== SAUSA300_1236 (CAP domain-containing protein) in Staphylococcus aureus ==

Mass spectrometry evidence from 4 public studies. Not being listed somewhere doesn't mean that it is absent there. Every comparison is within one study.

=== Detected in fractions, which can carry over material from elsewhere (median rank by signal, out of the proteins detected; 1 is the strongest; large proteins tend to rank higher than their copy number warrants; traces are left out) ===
cultured cells, culture medium  rank 240 of 1400 (1 study)

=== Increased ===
xdrA mutant vs wild type, mid-exponential phase (5 h) — secreted proteins (TCA-precipitated culture supernatant) of Staphylococcus aureus USA300 LAC grown in TSB for 5 h — 2-fold (n=3)
6 µM L15 (5 h) vs DMSO — Staphylococcus aureus USA300 Lac (JE2) cells — 4.2-fold (n=4)
6 h vs 3 h of growth — secreted proteins from Staphylococcus aureus USA300 LAC cultures grown in TSB — 2-fold (n=4)
growth in milk vs growth on bovine serum — Staphylococcus aureus JE2 (MRSA) cultures grown on agar — 54-fold (n=5)

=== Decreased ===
6 h vs 3 h of growth — cells of Staphylococcus aureus USA300 LAC grown in TSB — 1.6-fold (n=4)
16 h vs 3 h of growth — cells of Staphylococcus aureus USA300 LAC grown in TSB — 5.6-fold (n=4)
16 h vs 3 h of growth — secreted proteins from Staphylococcus aureus USA300 LAC cultures grown in TSB — 2.5-fold (n=4)
growth on bovine serum vs growth on BHI — Staphylococcus aureus JE2 (MRSA) cultures grown on agar — 46-fold (n=5)